Rhodotorula toruloides 54S ribosomal protein l16 (RHTO_06342)

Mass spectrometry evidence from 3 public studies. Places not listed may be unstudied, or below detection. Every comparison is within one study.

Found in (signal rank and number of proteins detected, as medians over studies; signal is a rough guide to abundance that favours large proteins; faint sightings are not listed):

cultured cells; #1200 of 2800 (3 studies, 450 to 1400)

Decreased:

120 h stationary phase vs 48 h exponential phase, in Rhodotorula toruloides cells grown on xylose in batch bioreactors: 1.9× (n=3)
168 h late stationary phase vs 48 h exponential phase, in Rhodotorula toruloides cells grown on xylose in batch bioreactors: 1.9× (n=3)